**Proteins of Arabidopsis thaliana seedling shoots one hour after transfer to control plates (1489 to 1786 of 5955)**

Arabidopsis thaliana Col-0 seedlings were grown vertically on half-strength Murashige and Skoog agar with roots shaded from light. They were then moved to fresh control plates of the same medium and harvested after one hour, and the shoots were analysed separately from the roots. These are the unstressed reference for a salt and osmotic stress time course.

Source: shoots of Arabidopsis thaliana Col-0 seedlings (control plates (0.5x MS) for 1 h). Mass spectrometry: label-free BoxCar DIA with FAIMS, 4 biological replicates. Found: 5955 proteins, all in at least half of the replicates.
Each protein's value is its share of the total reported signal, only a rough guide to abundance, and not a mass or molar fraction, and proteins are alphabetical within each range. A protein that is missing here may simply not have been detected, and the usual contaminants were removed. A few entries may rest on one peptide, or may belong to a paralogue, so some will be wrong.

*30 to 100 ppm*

| Gene | Name |
| --- | --- |
| AATP1 | ADP,ATP carrier protein 1, chloroplastic |
| AATP2 | ADP,ATP carrier protein 2, chloroplastic |
| ABCB28 | ABC transporter B family member 28 |
| ACC1 | Acetyl-CoA carboxylase 1 |
| ACLB-2 | ATP-citrate synthase beta chain protein 2 |
| AIP1-2 | Actin-interacting protein 1-2 |
| AKHSDH2 | Bifunctional aspartokinase/homoserine dehydrogenase 2, chloroplastic |
| AKR4C8 | Aldo-keto reductase family 4 member C8 |
| ALDH12A1 | Delta-1-pyrroline-5-carboxylate dehydrogenase 12A1, mitochondrial |
| ALPHA-ADR | AP-2 complex subunit alpha-1 |
| AMY3 | Alpha-amylase 3, chloroplastic |
| APG | GDSL esterase/lipase APG |
| APR2 | 5'-adenylylsulfate reductase 2, chloroplastic |
| APS2 | ATP sulfurylase 2 |
| ARP4 | Actin-related protein 4 |
| ASA1 | Anthranilate synthase alpha subunit 1, chloroplastic |
| At1g02335 | Germin-like protein subfamily 2 member 2 |
| At1g02475 | Polyketide cyclase/dehydrase and lipid transport superfamily protein |
| At1g07440 | Tropinone reductase homolog At1g07440 |
| At1g09310 | plant/protein (Protein of unknown function%2C DUF538) |
| AT1G11360 | Adenine nucleotide alpha hydrolases-like superfamily protein |
| At1g12800 | Nucleic acid-binding%2C OB-fold-like protein |
| At1g16790 | ribosomal protein-like protein |
| At1g18060 | microbial collagenase |
| At1g21065 | secondary thiamine-phosphate synthase enzyme |
| At1g22280 | Probable protein phosphatase 2C 9 |
| At1g22410 | Class-II DAHP synthetase family protein |
| At1g26550 | FKBP-like peptidyl-prolyl cis-trans isomerase family protein |
| AT1G29700 | Metallo-hydrolase/oxidoreductase superfamily protein |
| At1g32160 | beta-casein (DUF760) |
| At1g33780 | electron transporter%2C putative (DUF179) |
| At1g73110 | P-loop containing nucleoside triphosphate hydrolases superfamily protein |
| AT1G73650 | 3-oxo-5-alpha-steroid 4-dehydrogenase (DUF1295) |
| AT1G80030 | Molecular chaperone Hsp40/DnaJ family protein |
| At2g05540 | Glycine-rich protein family |
| At2g17340 | Damage-control phosphatase At2g17340 |
| At2g17695 | UPF0548 protein At2g17695 |
| AT2G21270 | ubiquitin fusion degradation 1 |
| At2g21960 | transmembrane protein |
| AT2G23670.1 | homolog of Synechocystis YCF37 |
| At2g27290 | FAM210B-like protein%2C putative (DUF1279) |
| At2g27680 | NAD(P)-linked oxidoreductase superfamily protein |
| At2g27730 | Uncharacterized protein At2g27730, mitochondrial |
| At2g33210 | Chaperonin CPN60-like 1, mitochondrial |
| At2g40800 | import inner membrane translocase subunit |
| At2g41950 | DNA-directed RNA polymerase subunit beta |
| At2g42770 | Peroxisomal membrane 22 kDa (Mpv17/PMP22) family protein |
| At3g01660 | S-adenosyl-L-methionine-dependent methyltransferases superfamily protein |
| At3g05500 | REF/SRPP-like protein At3g05500 |
| AT3G06770 | Pectin lyase-like superfamily protein |
| At3g07640 | period circadian protein |
| At3g09350 | Fes1A |
| AT3G09980.1 | ankyrin repeat 30A-like protein (DUF662) |
| AT3G11450.1 | DnaJ and Myb-like DNA-binding domain-containing protein |
| AT3G12670.1 | CTP synthase family protein |
| At3g13160 | Small ribosomal subunit protein mS79 (rPPR3b) |
| AT3G19870 | AP-5 complex subunit beta-like protein |
| At3g26720 | Alpha-mannosidase At3g26720 |
| AT3G32930 | 6%2C7-dimethyl-8-ribityllumazine synthase |
| At3g44330 | M28 Zn-peptidase nicastrin |
| At3g46100 | Histidine--tRNA ligase, chloroplastic/mitochondrial |
| AT3G48720.1 | HXXXD-type acyl-transferase family protein |
| At3g50120 | transmembrane protein%2C putative (DUF247) |
| At3g51140 | DnaJ (DUF3353) |
| AT3G54200.1 | Late embryogenesis abundant (LEA) hydroxyproline-rich glycoprotein family |
| AT3G55200.1 | Cleavage and polyadenylation specificity factor (CPSF) A subunit protein |
| At3g56060 | Glucose-methanol-choline (GMC) oxidoreductase family protein |
| AT3G62110 | Pectin lyase-like superfamily protein |
| AT4G01870 | tolB protein-like protein |
| AT4G09040 | RNA-binding (RRM/RBD/RNP motifs) family protein |
| At4g12980 | Cytochrome b561 and DOMON domain-containing protein At4g12980 |
| At4g13780 | Methionine--tRNA ligase, cytoplasmic |
| At4g18970 | GDSL esterase/lipase At4g18970 |
| At4g20840 | Berberine bridge enzyme-like 21 |
| At4g24930 | Thylakoid lumenal 17.9 kDa protein, chloroplastic |
| At4g25900 | Galactose mutarotase-like superfamily protein |
| At4g28440 | Uncharacterized protein At4g28440 |
| AT4G29260.1 | HAD superfamily%2C subfamily IIIB acid phosphatase |
| At4g31490 | Coatomer subunit beta-2 |
| At4g34920 | PLC-like phosphodiesterases superfamily protein |
| AT4G35360 | pantothenate kinase |
| AT5G01650 | Tautomerase/MIF superfamily protein |
| At5g02050 | Mitochondrial glycoprotein family protein |
| AT5G04830 | Nuclear transport factor 2 (NTF2) family protein |
| AT5G05520.1 | Outer membrane OMP85 family protein |
| At5g08160 | serine/threonine protein kinase 3 |
| AT5G08540.1 | ribosomal RNA small subunit methyltransferase J |
| At5g10460 | Haloacid dehalogenase-like hydrolase (HAD) superfamily protein |
| At5g11560 | catalytics |
| At5g12110 | Elongation factor 1-beta 1 |
| At5g19860 | transmembrane protein%2C putative (Protein of unknown function%2C DUF538) |
| AT5G23200.1 |  |
| At5g23400 | Leucine-rich repeat (LRR) family protein |
| AT5G23890 | GPI-anchored adhesin-like protein |
| At5g24690 | plant/protein%2C putative (DUF3411) |
| At5g27670 | Probable histone H2A.5 |
| AT5G36210.1 | alpha/beta-Hydrolases superfamily protein |
| AT5G37475 | Translation initiation factor eIF3 subunit |
| At5g43580 | Serine protease inhibitor%2C potato inhibitor I-type family protein |
| At5g45170 | Haloacid dehalogenase-like hydrolase (HAD) superfamily protein |
| At5g52970 | Thylakoid lumenal 15.0 kDa protein 2, chloroplastic |
| AT5G62350.1 | Plant invertase/pectin methylesterase inhibitor superfamily protein |
| At5g64460 | Phosphoglycerate mutase-like protein 1 |
| ATS1 | Glycerol-3-phosphate acyltransferase, chloroplastic |
| ATTI6 | Defensin-like protein 197 |
| B''BETA/B''GAMMA | Serine/threonine protein phosphatase 2A regulatory subunit B''beta |
| BAM3 | Beta-amylase 3, chloroplastic |
| BCAT4 | Methionine aminotransferase BCAT4 |
| BCCP1 | Biotin carboxyl carrier protein of acetyl-CoA carboxylase 1, chloroplastic |
| BETAB-AD | Beta-adaptin-like protein B |
| BFRUCT4 | Acid beta-fructofuranosidase 4, vacuolar |
| BIP2 | Heat shock 70 kDa protein BIP2 |
| BON2 | Protein BONZAI 2 |
| BXL6 | Probable beta-D-xylosidase 6 |
| C/VIF1 | Cell wall / vacuolar inhibitor of fructosidase 1 |
| CBL6 | Calcineurin B-like protein 6 |
| CHL | Chloroplastic lipocalin |
| CJD1 | Protein CHLOROPLAST J-LIKE DOMAIN 1, chloroplastic |
| CLC2 | Clathrin light chain 2 |
| CLPP3 | ATP-dependent Clp protease proteolytic subunit 3, chloroplastic |
| CORI3 | Cystine lyase CORI3 |
| CPK11 | Calcium-dependent protein kinase 11 |
| CPK6 | Calcium-dependent protein kinase 6 |
| CSE | Caffeoylshikimate esterase |
| CSN4 | COP9 signalosome complex subunit 4 |
| CXE12 | Probable carboxylesterase 12 |
| CYCLASE1 | Cyclase-like protein 1 |
| CYP19-3 | Peptidyl-prolyl cis-trans isomerase CYP19-3 |
| CYTB5-D | Cytochrome B5 isoform D |
| D2HGDH | D-2-hydroxyglutarate dehydrogenase, mitochondrial |
| DCD | Bifunctional D-cysteine desulfhydrase/1-aminocyclopropane-1-carboxylate deaminase, mitochondrial |
| DEGP1 | Protease Do-like 1, chloroplastic |
| DEGP2 | Protease Do-like 2, chloroplastic |
| DELTA-OAT | Ornithine aminotransferase, mitochondrial |
| DRP1E | Phragmoplastin DRP1E |
| DSP4 | Phosphoglucan phosphatase DSP4, chloroplastic |
| EBM | Mannosylglycoprotein endo-beta-mannosidase |
| EGY1 | Probable zinc metalloprotease EGY1, chloroplastic |
| EIF2B | Eukaryotic translation initiation factor 2 subunit beta |
| EMB2247 | Valine--tRNA ligase, chloroplastic/mitochondrial 2 |
| ENO1 | Enolase 1, chloroplastic |
| EXPA6 | Expansin-A6 |
| FAP1 | Fatty-acid-binding protein 1 |
| FAP3 | Fatty-acid-binding protein 3, chloroplastic |
| FER4 | Ferritin-4, chloroplastic |
| FKBP16-1 | Peptidyl-prolyl cis-trans isomerase FKBP16-1, chloroplastic |
| FKBP16-4 | Peptidyl-prolyl cis-trans isomerase FKBP16-4, chloroplastic |
| FLA2 | Fasciclin-like arabinogalactan protein 2 |
| FLAP1 | FLUCTUATING-LIGHT-ACCLIMATION protein 1, chloroplastic |
| FLR1 | Leucine-rich repeat protein FLOR 1 |
| FTSHI4 | Probable inactive ATP-dependent zinc metalloprotease FTSHI 4, chloroplastic |
| FTSZ1 | Cell division protein FtsZ homolog 1, chloroplastic |
| FUC1 | Alpha-L-fucosidase 1 |
| FUC95A | Alpha-L-fucosidase 2 |
| GAD1 | Glutamate decarboxylase 1 |
| GAMMA-ADR | AP-1 complex subunit gamma-1 |
| GBSS1 | Granule-bound starch synthase 1, chloroplastic/amyloplastic |
| GER2 | Putative GDP-L-fucose synthase 2 |
| GET3D | ATPase GET3D, chloroplastic |
| GGR | Heterodimeric geranylgeranyl pyrophosphate synthase small subunit, chloroplastic |
| GGT1 | Glutathione hydrolase 1 |
| GLN1-1 | Glutamine synthetase cytosolic isozyme 1-1 |
| GLP4 | Germin-like protein subfamily 2 member 1 |
| GLT1 | Glutamate synthase 1 [NADH], chloroplastic |
| GLX2-2 | Hydroxyacylglutathione hydrolase cytoplasmic |
| GLY1 | Glycerol-3-phosphate dehydrogenase [NAD(+)] 2, chloroplastic |
| GLYR2 | Glyoxylate/succinic semialdehyde reductase 2, chloroplastic |
| GRF4 | 14-3-3-like protein GF14 phi |
| GRXS16 | Bifunctional monothiol glutaredoxin-S16, chloroplastic |
| GSDA | Guanosine deaminase |
| GSTU13 | Glutathione S-transferase U13 |
| GSTU7 | Glutathione S-transferase U7 |
| GSTZ1 | Glutathione S-transferase Z1 |
| GWD3 | Phosphoglucan, water dikinase, chloroplastic |
| HACL | 2-hydroxyacyl-CoA lyase |
| HCF136 | Photosystem II stability/assembly factor HCF136, chloroplastic |
| HEXO1 | Beta-hexosaminidase 1 |
| HISN3 | 1-(5-phosphoribosyl)-5-[(5-phosphoribosylamino)methylideneamino] imidazole-4-carboxamide isomerase HISN3, chloroplastic |
| HMGB2 | High mobility group B protein 2 |
| HMGCL | Hydroxymethylglutaryl-CoA lyase, mitochondrial |
| HOP1 | Hsp70-Hsp90 organizing protein 1 |
| HP30-1 | Chloroplastic import inner membrane translocase subunit HP30-1 |
| HSP90-1 | Heat shock protein 90-1 |
| IIL1 | 3-isopropylmalate dehydratase large subunit, chloroplastic |
| ILL1 | IAA-amino acid hydrolase ILR1-like 1 |
| IPS1 | Inositol-3-phosphate synthase isozyme 1 |
| KDSB | 3-deoxy-manno-octulosonate cytidylyltransferase, mitochondrial |
| KIN14E | Kinesin-like protein KIN-14E |
| LGALDH | L-galactose dehydrogenase |
| LLP | Lectin-like protein |
| LON1 | Lon protease homolog 1, mitochondrial |
| LSF2 | Phosphoglucan phosphatase LSF2, chloroplastic |
| LSM2 | Sm-like protein LSM2 |
| MAP2B | Methionine aminopeptidase 2B |
| MAP65-1 | 65-kDa microtubule-associated protein 1 |
| MBD10 | Methyl-CpG-binding domain-containing protein 10 |
| MDC12.19 | Protein GET4 |
| MEFG1/MEFG2 | Elongation factor G-1, mitochondrial |
| MES2 | Methylesterase 2 |
| METK4 | S-adenosylmethionine synthase 4 |
| MPK4 | Mitogen-activated protein kinase 4 |
| MPPalpha2 | Probable mitochondrial-processing peptidase subunit alpha-2, chloroplastic/mitochondrial |
| MSR4 | Peptide methionine sulfoxide reductase A4, chloroplastic |
| NAA15 | N-terminal acetyltransferase A complex auxiliary subunit NAA15 |
| NAD7 | NADH dehydrogenase [ubiquinone] iron-sulfur protein 2 |
| NAP1;2 | Nucleosome assembly protein 1;2 |
| NBP35 | Cytosolic Fe-S cluster assembly factor NBP35 |
| NIA1 | Nitrate reductase [NADH] 1 |
| NPF6.4 | Protein NRT1/ PTR FAMILY 6.4 |
| NRP1 | Nodulin-related protein 1 |
| NTF2B | Nuclear transport factor 2B |
| OASA1 | Cysteine synthase 1 |
| OEP37 | Outer envelope pore protein 37, chloroplastic |
| OTU1 | OVARIAN TUMOR DOMAIN-containing deubiquitinating enzyme 1 |
| OVA3 | Glutamate--tRNA ligase, chloroplastic/mitochondrial |
| OVA6 | Proline--tRNA ligase, chloroplastic/mitochondrial |
| OVA7 | Serine--tRNA ligase, chloroplastic/mitochondrial |
| PAL2 | Phenylalanine ammonia-lyase 2 |
| PAP29 | Probable inactive purple acid phosphatase 29 |
| PATL4 | Patellin-4 |
| PBD2 | Proteasome subunit beta type-2-B |
| PCNA | Proliferating cellular nuclear antigen 1 |
| PDIL2-2 | Protein disulfide-isomerase like 2-2 |
| PDX13 | Pyridoxal 5'-phosphate synthase subunit PDX1.3 |
| PER18 | Peroxidase 18 |
| PER32 | Peroxidase 32 |
| PEX11E | Peroxisomal membrane protein 11E |
| PFP-BETA2 | Pyrophosphate--fructose 6-phosphate 1-phosphotransferase subunit beta 2 |
| PGDH3 | D-3-phosphoglycerate dehydrogenase 3, chloroplastic |
| PGRL1B | PGR5-like protein 1B, chloroplastic |
| PIP1-2 | Aquaporin PIP1-2 |
| PKP2 | Plastidial pyruvate kinase 2 |
| PMDH1 | Malate dehydrogenase 1, peroxisomal |
| PME25 | Probable pectinesterase/pectinesterase inhibitor 25 |
| PME44 | Probable pectinesterase/pectinesterase inhibitor 44 |
| PNSL1 | Photosynthetic NDH subunit of lumenal location 1, chloroplastic |
| PNSL3 | Photosynthetic NDH subunit of lumenal location 3, chloroplastic |
| PNSL4 | Photosynthetic NDH subunit of lumenal location 4, chloroplastic |
| PP2AA2 | Serine/threonine-protein phosphatase 2A 65 kDa regulatory subunit A beta isoform |
| PRA1A3 | PRA1 family protein A3 |
| PSBR | Photosystem II 10 kDa polypeptide, chloroplastic |
| PTI11 | PTI1-like tyrosine-protein kinase 1 |
| PXM16 | Insulin-degrading enzyme-like 1, peroxisomal |
| RABA5C | Ras-related protein RABA5c |
| RANBP1A | Ran-binding protein 1 homolog a |
| RBCX2 | Chaperonin-like RbcX protein 2, chloroplastic |
| REC1 | Protein REDUCED CHLOROPLAST COVERAGE 1 |
| RGP5 | Probable UDP-arabinopyranose mutase 5 |
| RIBA2 | Monofunctional riboflavin biosynthesis protein RIBA 2, chloroplastic |
| RLK902 | Probable inactive receptor kinase RLK902 |
| RLM3 | Disease resistance protein RLM3 |
| RLP51 | Receptor-like protein 51 |
| RNJ | Ribonuclease J |
| RNP1 | Heterogeneous nuclear ribonucleoprotein 1 |
| RPL10C | Large ribosomal subunit protein uL16x |
| RPL12C | Large ribosomal subunit protein uL11x |
| RPL19A | Large ribosomal subunit protein eL19x |
| RPL28C | Large ribosomal subunit protein eL28y |
| RPL35AB | Large ribosomal subunit protein eL33z |
| RPL36C | Large ribosomal subunit protein eL36x |
| RPL38A | Large ribosomal subunit protein eL38z/eL38y |
| RPL7D | Large ribosomal subunit protein uL30w |
| RPS2C | Small ribosomal subunit protein uS5x |
| RPSaA | Small ribosomal subunit protein uS2z |
| RPT6A | 26S proteasome regulatory subunit 8 homolog A |
| S-ACP-DES1 | Stearoyl-[acyl-carrier-protein] 9-desaturase 1, chloroplastic |
| SBT2.1 | Subtilisin-like protease SBT2.1 |
| SCPL26 | Serine carboxypeptidase-like 26 |
| SDR1 | (+)-neomenthol dehydrogenase |
| SEC10a | Exocyst complex component SEC10a |
| SEC23D | Protein transport protein SEC23 D |
| SEC24C | Protein transport protein SEC24 C |
| SKL2 | Probable inactive shikimate kinase like 2, chloroplastic |
| SPS2 | Probable sucrose-phosphate synthase 2 |
| SQD1 | UDP-sulfoquinovose synthase, chloroplastic |
| SRC2 | Protein SRC2 homolog |
| SSL9 | Protein STRICTOSIDINE SYNTHASE-LIKE 9 |
| STR10 | Rhodanese-like domain-containing protein 10 |
| TATC | Sec-independent protein translocase protein TATC, chloroplastic |
| THRRS | Threonine--tRNA ligase, mitochondrial 1 |
| TIF3H1 | Eukaryotic translation initiation factor 3 subunit H |
| TPLATE | Protein TPLATE |
| TPS7 | Probable alpha,alpha-trehalose-phosphate synthase [UDP-forming] 7 |
| TRN1 | Transportin-1 |
| U2A' | U2 small nuclear ribonucleoprotein A' |
| UBC5/UBC4 | Ubiquitin-conjugating enzyme E2 5 |
| UBP13 | Ubiquitin C-terminal hydrolase 13 |
| UCR1-1/UCR1-2 | Cytochrome b-c1 complex subunit Rieske-1, mitochondrial |
| UGD1 | UDP-glucose 6-dehydrogenase 1 |
| UGE1 | Bifunctional UDP-glucose 4-epimerase and UDP-xylose 4-epimerase 1 |
| UGT74B1 | UDP-glycosyltransferase 74B1 |
| UKL3 | Uridine kinase-like protein 3 |
| UPP | Uracil phosphoribosyltransferase, chloroplastic |
| UVR8 | Ultraviolet-B receptor UVR8 |
| VHA-B1 | V-type proton ATPase subunit B1 |
| VHA-B2 | V-type proton ATPase subunit B2 |
| VHA-F | V-type proton ATPase subunit F |
| VIP1 | Inositol hexakisphosphate and diphosphoinositol-pentakisphosphate kinase VIP1 |